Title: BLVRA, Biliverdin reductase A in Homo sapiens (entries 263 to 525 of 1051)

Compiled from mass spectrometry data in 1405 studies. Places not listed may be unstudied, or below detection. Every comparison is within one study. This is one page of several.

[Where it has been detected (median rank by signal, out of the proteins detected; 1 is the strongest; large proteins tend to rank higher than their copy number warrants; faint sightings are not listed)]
  iPSC-derived astrocytes [rank 1100 of 6800 (4 studies, 390 to 1800)]
  A549-ACE2 cells (Homo sapiens with Severe acute respiratory syndrome coronavirus 2) [rank 1000 of 5700 (3 studies, 870 to 1500)]
  limbal epithelial stem cells [rank 890 of 4100 (1 study)]
  MUTZ-3 cells [rank 900 of 4200 (1 study)]
  olfactory bulb [rank 770 of 3000 (2 studies, 730 to 800)]
  aortic endothelial cells [rank 1100 of 6100 (2 studies, 970 to 1200)]
  THP-1 macrophages (Homo sapiens with Vaccinia virus) [rank 1200 of 7200 (1 study)]
  epidermal keratinocytes [rank 710 of 2600 (2 studies, 660 to 750)]
  gingival crevicular fluid [rank 420 of 880 (1 study)]
  synovial fibroblasts [rank 1100 of 6000 (1 study)]
  SK-MEL-28 cells [rank 1500 of 11000 (1 study)]
  meningioma [rank 570 of 1600 (2 studies, 510 to 620)]
  COR-L24 cells [rank 1300 of 8500 (1 study)]
  coronary artery endothelial cells [rank 890 of 3900 (4 studies, 700 to 1200)]
  adipocytes [rank 870 of 3700 (2 studies, 450 to 1300)]
  teratoma [rank 830 of 3400 (1 study)]
  frontal cortex [rank 860 of 3700 (5 studies, 590 to 1100)]
  ovarian tumor [rank 1200 of 7300 (3 studies, 960 to 1300)]
  patient-derived glioblastoma cells [rank 920 of 4100 (1 study)]
  skin [rank 810 of 3200 (12 studies, middle half 610 to 950)]
  MNT-1 cells [rank 1100 of 5800 (2 studies, 810 to 1400)]
  Mono-Mac-6 cells [rank 1100 of 6000 (1 study)]
  HEK293T cells [rank 1000 of 5300 (45 studies, middle half 770 to 1400)]
  retinal pigment epithelium [rank 1200 of 7100 (1 study)]
  H460 cells [rank 990 of 4800 (2 studies, 450 to 1500)]
  mesenchymal stem cells [rank 1100 of 6300 (3 studies, 570 to 1400)]
  anterior lens capsule [rank 1100 of 5500 (1 study)]
  soleus muscle [rank 990 of 4700 (2 studies, 940 to 1000)]
  pancreatic cancer cells [rank 1200 of 7000 (2 studies, 690 to 1700)]
  MDA-MB-468 cells [rank 1100 of 5600 (5 studies, 870 to 1600)]
  iPSC-derived endothelial cells [rank 1200 of 6700 (1 study)]
  temporal lobe [rank 900 of 3800 (1 study)]
  left ventricle [rank 1000 of 5000 (5 studies, 690 to 1300)]
  NCH82 cells [rank 750 of 2600 (1 study)]
  seminal vesicle [rank 630 of 1800 (1 study)]
  MM6 cells [rank 1100 of 5900 (1 study)]
  neural stem cells [rank 1300 of 8400 (2 studies, 1200 to 1500)]
  lens [rank 440 of 880 (2 studies, 420 to 450)]
  colon submucosa/wall [rank 810 of 3000 (1 study)]
  ACHN cells [rank 860 of 3400 (1 study)]
  ARPE-19 cells [rank 1200 of 6600 (2 studies, 720 to 1700)]
  hippocampal graft (Homo sapiens with Mus musculus) [rank 1300 of 7600 (1 study)]
  Calu-3 cells (Homo sapiens with Severe acute respiratory syndrome coronavirus 2) [rank 1300 of 7400 (4 studies, 580 to 2200)]
  BxPC-3 cells [rank 860 of 3400 (2 studies)]
  neurons [rank 1100 of 5800 (1 study)]
  exocrine pancreas [rank 1100 of 5800 (2 studies, 1000 to 1300)]
  UM-UC-3 cells [rank 960 of 4100 (2 studies, 700 to 1200)]
  ventricular zone [rank 760 of 2600 (1 study)]
  U251 cells [rank 1100 of 5400 (3 studies, 550 to 1200)]
  Caki-2 cells [rank 680 of 2100 (2 studies, 600 to 770)]
  CD8+ CAR-T cells [rank 1200 of 6400 (1 study)]
  PC-3 and PC-3M cells [rank 770 of 2600 (1 study)]
  PL-21 cells [rank 1100 of 5700 (1 study)]
  hTERT RPE-1 cells [rank 1300 of 7100 (3 studies, 850 to 1900)]
  low-grade serous ovarian carcinoma cell lines [rank 1100 of 5500 (1 study)]
  IMR-90 cells [rank 1300 of 7500 (1 study)]
  Ishikawa cells [rank 1100 of 5400 (2 studies, 1000 to 1200)]
  VCaP cells [rank 1200 of 6300 (2 studies)]
  SNU-C5 cells (Homo sapiens with Escherichia coli) [rank 1400 of 9100 (1 study)]
  MCF10A cells [rank 890 of 3400 (11 studies, middle half 720 to 980)]
  hCMEC/D3 cells [rank 1100 of 5500 (2 studies, 870 to 1400)]
  myotubes [rank 900 of 3500 (2 studies, 730 to 1100)]
  kidney [rank 910 of 3600 (6 studies, 740 to 1100)]
  HFF-1 cells [rank 1000 of 4700 (4 studies, 440 to 2000)]
  prostate [rank 770 of 2500 (3 studies, 620 to 1600)]
  SK-N-SH cells (Homo sapiens with Severe acute respiratory syndrome coronavirus 2) [rank 1000 of 4600 (1 study)]
  Panc 10.05 cells [rank 1100 of 5500 (1 study)]
  THP-1 cells [rank 1100 of 4800 (16 studies, middle half 880 to 1400)]
  keratinocytes [rank 980 of 4100 (6 studies, 660 to 1700)]
  visceral adipose tissue [rank 730 of 2300 (3 studies, 660 to 1100)]
  pancreatic tumor stroma [rank 670 of 1900 (1 study)]
  bronchial epithelial cells (Homo sapiens with Severe acute respiratory syndrome coronavirus 2) [rank 1100 of 5400 (1 study)]
  liver sinusoidal endothelial cells [rank 1300 of 6800 (1 study)]
  LN-229 cells [rank 830 of 2900 (1 study)]
  Huh7 cells (Homo sapiens with Dengue virus) [rank 660 of 1800 (1 study)]
  SNU-C5 cells [rank 1400 of 8000 (1 study)]
  cytotrophoblast progenitor cells [rank 840 of 2900 (1 study)]
  HEL92.1.7 cells [rank 1200 of 5800 (1 study)]
  colon cancer cells [rank 1200 of 6100 (1 study)]
  H226 cells [rank 880 of 3100 (1 study)]
  MKL-1 cells (Homo sapiens with Merkel cell polyomavirus) [rank 980 of 3900 (1 study)]
  cardiac fibroblasts [rank 890 of 3200 (2 studies, 720 to 1100)]
  ChiPS4 cells [rank 980 of 3900 (1 study)]
  sperm [rank 1100 of 4500 (6 studies, 690 to 2000)]
  iPSC-derived neurons [rank 1300 of 6800 (6 studies, 630 to 2900)]
  A549-ACE2 cells [rank 1200 of 5700 (3 studies, 890 to 1500)]
  esophagus [rank 830 of 2800 (6 studies, 610 to 1600)]
  cortical plate [rank 810 of 2600 (1 study)]
  lymph node perfusate [rank 610 of 1500 (1 study)]
  iPSC-derived neural cells [rank 1500 of 8300 (1 study)]
  KM12C cells [rank 1300 of 6800 (1 study)]
  OMM2.5 cells [rank 920 of 3400 (1 study)]
  RERF-LC-KJ cells [rank 920 of 3300 (1 study)]
  T cells [rank 980 of 3700 (7 studies, 470 to 2000)]
  pancreatic cancer cell lines [rank 950 of 3500 (1 study)]
  gastric tumor tissue [rank 620 of 1500 (1 study)]
  pancreatic stellate cells [rank 840 of 2800 (2 studies, 710 to 980)]
  dermal lymphatic endothelial cells [rank 1100 of 4600 (1 study)]
  alveolar type 2 epithelial cells [rank 820 of 2600 (1 study)]
  ocular surface [rank 640 of 1600 (1 study)]
  QH cells [rank 960 of 3500 (1 study)]
  LPS141 cells [rank 1300 of 6600 (1 study)]
  paraganglioma [rank 950 of 3500 (1 study)]
  umbilical vein endothelial cells [rank 1200 of 5400 (5 studies, 1000 to 1500)]
  bone marrow stromal cells [rank 860 of 2800 (2 studies, 760 to 960)]
  Merkel cell carcinoma xenograft tumor (Homo sapiens with Mus musculus) [rank 1700 of 11000 (1 study)]
  ML-2 cells [rank 1200 of 5800 (1 study)]
  dermis [rank 820 of 2500 (2 studies, 520 to 1100)]
  dentate gyrus [rank 1100 of 4900 (1 study)]
  JHOC-5 cells [rank 1400 of 6900 (2 studies, 950 to 1800)]
  KGN cells [rank 1000 of 4100 (3 studies, 730 to 1100)]
  IGROV1 cells [rank 1200 of 5200 (1 study)]
  BJ-5ta cells [rank 1300 of 6400 (1 study)]
  oral squamous cell carcinoma [rank 1100 of 4600 (1 study)]
  bladder cancer cell lines [rank 1100 of 4900 (1 study)]
  H441 cells [rank 1400 of 7700 (2 studies, 1400 to 1500)]
  induced regulatory T cells [rank 970 of 3500 (1 study)]
  SW1990 cells [rank 1400 of 7000 (1 study)]
  iPSC-derived retinal pigment epithelium [rank 1400 of 7600 (1 study)]
  A375 cells [rank 1300 of 5800 (13 studies, middle half 1000 to 1900)]
  C1R cells [rank 780 of 2200 (1 study)]
  MelJuSo cells [rank 1200 of 5000 (2 studies, 760 to 1600)]
  22Rv1 cells [rank 1200 of 5100 (9 studies, middle half 1100 to 1500)]
  HFF-1 cells (Homo sapiens with Monkeypox virus) [rank 910 of 3000 (1 study)]
  C3A cells [rank 970 of 3400 (1 study)]
  SKOV3-IP1 cells [rank 1300 of 6300 (1 study)]
  SUIT-2 cells [rank 790 of 2300 (2 studies, 710 to 880)]
  gastric tumor stroma [rank 650 of 1500 (1 study)]
  THP-1 macrophages [rank 1200 of 4800 (8 studies, middle half 1000 to 1400)]
  MKN cells [rank 780 of 2200 (1 study)]
  intestinal epithelial cell monolayers [rank 1200 of 5500 (1 study)]
  occipital cortex [rank 1000 of 3800 (1 study)]
  N/TERT keratinocytes [rank 1100 of 4700 (1 study)]
  honeycomb cyst airway [rank 1000 of 3500 (1 study)]
  OPM-2 cells [rank 1500 of 8100 (1 study)]
  left atrium [rank 1200 of 5300 (1 study)]
  CD4+ T cells [rank 1200 of 5200 (4 studies, 510 to 4400)]
  heart left ventricle [rank 1100 of 4300 (4 studies, 910 to 1300)]
  cerebral cortex [rank 1100 of 4600 (6 studies, 570 to 2000)]
  K029A cells [rank 1400 of 6600 (1 study)]
  femoral artery [rank 1000 of 3600 (1 study)]
  BLM cells [rank 1500 of 7700 (1 study)]
  memory T cells [rank 1300 of 5500 (1 study)]
  cerebellar cortex [rank 480 of 790 (1 study)]
  iPSC-derived cardiomyocyte differentiation culture [rank 1100 of 4400 (1 study)]
  KM12SM cells [rank 1400 of 6700 (1 study)]
  iPSC-derived cardiomyocytes [rank 1300 of 6000 (7 studies, 700 to 2600)]
  placenta barrier model [rank 1400 of 7000 (1 study)]
  fibroblastic foci [rank 760 of 2000 (2 studies, 750 to 770)]
  MD55A3 cells [rank 1500 of 7700 (1 study)]
  stratum corneum [rank 1000 of 3500 (1 study)]
  iris [rank 900 of 2800 (1 study)]
  tumor pericytes [rank 1300 of 5600 (1 study)]
  gastric tumor tissue immune cells [rank 700 of 1600 (1 study)]
  LM3 cells [rank 1300 of 5300 (1 study)]
  CHLA-266 cells [rank 900 of 2700 (1 study)]
  anus [rank 880 of 2600 (1 study)]
  lymphoblastoid cells [rank 1000 of 3600 (2 studies, 990 to 1100)]
  OKF6/TERT1 cells [rank 1100 of 4100 (1 study)]
  interventricular septum [rank 1300 of 5400 (1 study)]
  fibroblasts (Homo sapiens with human cytomegalovirus) [rank 1400 of 6600 (1 study)]
  HSB-2 cells [rank 1000 of 3300 (1 study)]
  bronchial epithelial cells [rank 1100 of 3700 (3 studies, 830 to 1300)]
  skeletal muscle [rank 810 of 2200 (15 studies, middle half 630 to 950)]
  UPMM3 cells [rank 1000 of 3200 (1 study)]
  MOLT-16 cells [rank 1000 of 3400 (1 study)]
  low-density neutrophils [rank 1000 of 3200 (1 study)]
  lentoid bodies [rank 1600 of 8700 (1 study)]
  MV4-11 cells [rank 1600 of 8400 (2 studies, 1500 to 1700)]
  ovary [rank 1100 of 3600 (2 studies, 830 to 1300)]
  myoblasts [rank 920 of 2700 (2 studies, 750 to 1100)]
  HD-MB03 cells [rank 1200 of 4300 (2 studies, 1100 to 1200)]
  SK-MEL-147 cells [rank 1600 of 8000 (1 study)]
  HaCaT cells [rank 1000 of 3200 (8 studies, middle half 950 to 1100)]
  LOUCY cells [rank 1100 of 3600 (1 study)]
  LNCaP-abl cells [rank 780 of 1900 (1 study)]
  stem cell-derived cerebral organoids [rank 1300 of 5600 (1 study)]
  SK-BR-3 cells [rank 1300 of 5600 (3 studies, 860 to 2400)]
  tumor [rank 1400 of 6200 (1 study)]
  OV81.2 cells [rank 1500 of 7200 (1 study)]
  triple-negative breast cancer cells [rank 860 of 2300 (1 study)]
  choroid plexus organoids [rank 1400 of 6300 (1 study)]
  induced pluripotent stem cells [rank 1600 of 7300 (17 studies, middle half 1200 to 1900)]
  A2780 cells [rank 1600 of 7300 (3 studies, 1400 to 2800)]
  Burkitt lymphoma tumor [rank 1300 of 4900 (1 study)]
  AML blasts [rank 1400 of 5800 (2 studies, 1300 to 1400)]
  CFPAC-1 cells [rank 850 of 2200 (2 studies, 630 to 1100)]
  iPSC-derived cortical neurons [rank 1300 of 5500 (2 studies, 1300 to 1400)]
  kidney organoids [rank 1100 of 3800 (2 studies, 730 to 1500)]
  HK-2 cells (Homo sapiens with Severe acute respiratory syndrome coronavirus 2) [rank 1200 of 4300 (1 study)]
  SK-N-SH cells (Homo sapiens with West Nile virus) [rank 1000 of 3200 (1 study)]
  urothelial tumor cells [rank 1100 of 3700 (1 study)]
  TT cells [rank 1600 of 8100 (1 study)]
  BT-20 cells [rank 1400 of 6000 (2 studies, 1300 to 1600)]
  activated CD4+ T cells [rank 1100 of 3400 (1 study)]
  sensorimotor cortex [rank 1000 of 3200 (1 study)]
  middle temporal gyrus [rank 1000 of 3200 (1 study)]
  SW620 cells [rank 1300 of 5000 (6 studies, 980 to 1600)]
  mammary xenograft tumor (Homo sapiens with Mus musculus) [rank 1700 of 8100 (1 study)]
  epidermis [rank 910 of 2400 (2 studies, 620 to 1200)]
  nasal secretions [rank 690 of 1400 (1 study)]
  CD34+ bone marrow cells [rank 1200 of 4100 (1 study)]
  MOLT-4 cells [rank 1400 of 5600 (2 studies, 970 to 1800)]
  Huh7 cells (Homo sapiens with MERS coronavirus) [rank 1500 of 6900 (1 study)]
  OCI-AML2 cells [rank 1300 of 5200 (2 studies, 1100 to 1600)]
  451Lu cells [rank 1200 of 4000 (1 study)]
  HCCLM3 cells [rank 1400 of 5800 (1 study)]
  Caki-1 cells [rank 980 of 2800 (2 studies, 510 to 1500)]
  MIA PaCa-2 cells [rank 1300 of 5100 (13 studies, middle half 930 to 1500)]
  temporal cortex [rank 1300 of 4800 (2 studies, 930 to 1700)]
  RPE1 cells [rank 1000 of 3000 (5 studies, 370 to 1600)]
  urinary bladder [rank 1300 of 4600 (1 study)]
  differentiated neurons [rank 1100 of 3200 (1 study)]
  DLD-1 cells [rank 1200 of 4200 (8 studies, middle half 1000 to 1500)]
  OVSAHO cells [rank 1300 of 5000 (1 study)]
  OSU-CLL cells [rank 550 of 840 (1 study)]
  HMEC-1 cells [rank 1100 of 3300 (1 study)]
  colorectal tumor [rank 1200 of 4000 (5 studies, 1000 to 1600)]
  cerebral organoids [rank 1400 of 5400 (9 studies, middle half 820 to 1600)]
  BT-549 cells [rank 1500 of 5900 (4 studies, 1000 to 1600)]
  AC16 cells [rank 1500 of 6500 (2 studies, 1300 to 1800)]
  KURAMOCHI cells [rank 1400 of 5100 (1 study)]
  skin fibroblasts [rank 1200 of 4100 (9 studies, middle half 950 to 1400)]
  prostate cancer cells [rank 1600 of 7100 (3 studies, 1400 to 2000)]
  blood serum [rank 700 of 1300 (1 study)]
  ES-2 cells [rank 1300 of 4800 (1 study)]
  C-28/I2 cells [rank 1200 of 3800 (1 study)]
  THP-1 cells (Homo sapiens with Mycobacterium marinum) [rank 1100 of 3100 (1 study)]
  glomerulus [rank 820 of 1800 (5 studies, 530 to 930)]
  lung alveoli [rank 790 of 1700 (1 study)]
  organotypic epidermis [rank 1600 of 6700 (1 study)]
  MDA-MB-231 cells [rank 1300 of 4500 (37 studies, middle half 1000 to 1400)]
  H9 embryonic stem cells [rank 1300 of 4600 (1 study)]
  SK-N-SH cells (Homo sapiens with Japanese encephalitis virus) [rank 1100 of 3200 (1 study)]
  SNU-475 cells [rank 620 of 1000 (1 study)]
  leukemic stem/progenitor cells [rank 1700 of 7800 (1 study)]
  low-grade serous ovarian cancer cells [rank 1100 of 3400 (1 study)]
  epithelium overlying fibroblastic foci [rank 970 of 2500 (1 study)]
  brain organoids (Homo sapiens with Oropouche virus) [rank 1400 of 5200 (1 study)]
  sputum [rank 840 of 1800 (3 studies, 510 to 880)]
  gingiva [rank 740 of 1400 (1 study)]
  SKM-1 cells [rank 1500 of 6000 (1 study)]
  high-grade glioma [rank 1200 of 3500 (2 studies, 1100 to 1200)]
  SK-HEP-1 cells [rank 1200 of 3600 (1 study)]
  pancreas [rank 1300 of 4500 (5 studies, 1100 to 1600)]
  midbrain organoids [rank 1300 of 4400 (2 studies, 1100 to 1500)]
  duodenum [rank 670 of 1200 (1 study)]
  conventional CD4+ T cells [rank 1100 of 3000 (1 study)]
  metastatic pancreatic ductal adenocarcinoma tumor [rank 1600 of 7000 (1 study)]
  MRC-5 cells [rank 1400 of 4700 (2 studies, 1000 to 1700)]
  testis [rank 1500 of 5700 (1 study)]
  CD8+ T cells [rank 1000 of 2600 (3 studies, 660 to 1500)]
  trophectoderm stem cells [rank 1100 of 3000 (1 study)]
  skeletal muscle fibers [rank 980 of 2400 (3 studies, 560 to 1300)]
  92-1 cells [rank 1100 of 2900 (1 study)]
  iPSC-derived podocytes [rank 1200 of 3400 (1 study)]
  amygdala [rank 820 of 1700 (1 study)]
  AsPC-1 cells [rank 1100 of 3200 (2 studies, 960 to 1300)]
  regulatory T cells [rank 1100 of 3100 (1 study)]
  myoblasts (Homo sapiens with Zika virus) [rank 1100 of 3300 (1 study)]
  type 2 skeletal muscle fibers [rank 870 of 1900 (1 study)]
  esophageal epithelium [rank 1000 of 2500 (1 study)]
  pancreatic β-like cell spheroids [rank 970 of 2400 (1 study)]